UBQLN1 Ubiquilin 1 in Sus scrofa

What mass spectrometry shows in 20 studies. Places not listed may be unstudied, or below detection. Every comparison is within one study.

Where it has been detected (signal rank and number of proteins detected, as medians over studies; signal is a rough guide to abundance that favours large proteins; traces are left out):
- pancreas — #820 of 6900 (1 study)
- heart left ventricle — #820 of 3500 (1 study)
- pancreatic ductal organoids — #1300 of 8300 (1 study)
- lung — #930 of 4200 (2 studies, 890 to 970)
- cerebral cortex — #1100 of 4600 (1 study)
- left ventricle — #1100 of 5000 (1 study)
- ileum — #920 of 3300 (1 study)
- caudate nucleus — #1200 of 5100 (1 study)
- right ventricle — #1200 of 5000 (1 study)
- proximal colon — #970 of 3500 (1 study)
- IPEC-J2 cells — #800 of 2000 (1 study)
- liver — #1300 of 5600 (1 study)
- left atrium — #1300 of 5200 (1 study)
- stomach pylorus — #1000 of 3000 (1 study)
- lung lower lobe — #1100 of 3200 (1 study)
- right atrium — #1500 of 5200 (1 study)
- IPEC-J2 cells (Sus scrofa with Salmonella enterica) — #960 of 2100 (1 study)
- longissimus dorsi muscle — #1500 of 5100 (1 study)
- airway leukocytes — #1000 of 2400 (1 study)
- skeletal muscle — #1200 of 3000 (1 study)
- distal colon — #1300 of 3200 (1 study)
- lung upper lobe — #1200 of 2900 (1 study)
- anterior pituitary cells — #1800 of 6400 (1 study)
- duodenum — #1400 of 3500 (1 study)
- endometrium — #1800 of 5100 (1 study)
- peripheral blood mononuclear cells — #1400 of 2800 (1 study)
- artery — #1400 of 2100 (1 study)
- lung — #2100 of 4600 (1 study)
- pituitary gland — #2800 of 6400 (1 study)
- granulosa cells — #2900 of 4300 (1 study)